SLC25A1 (Uncharacterized protein) in Cavia porcellus

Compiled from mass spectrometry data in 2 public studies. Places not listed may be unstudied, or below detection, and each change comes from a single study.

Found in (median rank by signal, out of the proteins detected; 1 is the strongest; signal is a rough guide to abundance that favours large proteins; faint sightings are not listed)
* choroid; rank 1400 of 6700 (1 study)
* cochlea; rank 710 of 1300 (1 study)
* sclera; rank 1600 of 6100 (1 study)
* retina; rank 3500 of 6600 (1 study)